## Human HEK293T proteins released by peroxide from a cleavable versus a non-cleavable photocrosslinker in the PKCε kinase domain

HEK293T cells expressed a HaloTag-fused catalytic (kinase) domain of protein kinase C epsilon (PKCε). Position E612, next to the substrate-binding pocket, carried a genetically encoded photocrosslinking amino acid. After UV irradiation the kinase and anything covalently crosslinked to it were captured on HaloLink resin, washed under denaturing conditions, then treated with hydrogen peroxide. Peroxide cuts the DiZASeC crosslinker and releases its partners into the supernatant, whereas AbK crosslinks stay intact, so proteins released from AbK resin serve as background.

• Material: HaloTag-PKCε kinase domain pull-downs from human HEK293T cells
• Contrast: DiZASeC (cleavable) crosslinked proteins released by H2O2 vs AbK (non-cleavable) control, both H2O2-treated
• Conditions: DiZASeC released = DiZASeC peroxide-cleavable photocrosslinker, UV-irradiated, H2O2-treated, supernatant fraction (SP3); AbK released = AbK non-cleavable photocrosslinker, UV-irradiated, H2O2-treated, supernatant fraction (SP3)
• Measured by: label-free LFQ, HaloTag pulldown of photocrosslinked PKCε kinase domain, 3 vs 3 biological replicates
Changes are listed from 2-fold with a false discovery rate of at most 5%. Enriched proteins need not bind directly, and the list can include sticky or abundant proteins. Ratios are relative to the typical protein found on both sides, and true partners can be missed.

Of 208 proteins tested, 12 were enriched.

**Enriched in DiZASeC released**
gene	protein	factor	q
BAG6	Large proline-rich protein BAG6	3.4x	5e-05
HSP90AA1	Heat shock protein HSP 90-alpha	2.2x	0.0002

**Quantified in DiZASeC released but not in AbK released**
gene_name	protein	replicates_detected
H3C15/H3-4/H3-3A/…	Histone H3.2	3/3
TPR	Nucleoprotein TPR	3/3
HSPH1	Heat shock protein 105 kDa	3/3
HSPA6/HSPA7	Heat shock 70 kDa protein 6	3/3
HNRNPA1	Heterogeneous nuclear ribonucleoprotein A1	3/3
ACLY	ATP-citrate synthase	3/3
PPP5C	Serine/threonine-protein phosphatase 5	3/3
EDC4	Enhancer of mRNA-decapping protein 4	3/3
STIP1	Stress-induced-phosphoprotein 1	3/3
MYH10	Myosin-10	3/3

Several proteins enriched in the released material belong to the HSP70–HSP90 chaperone machinery, which folds and stabilises protein kinases: HSP90-alpha, its co-chaperone STIP1 (HOP), the HSP90-bound phosphatase PPP5C, HSP105 and the stress-inducible HSP70 HSPA6. Many of the enriched proteins were detected only in the DiZASeC release and not at all in the AbK release. They are candidate crosslinked partners or substrates of the kinase domain, not a measure of cellular abundance.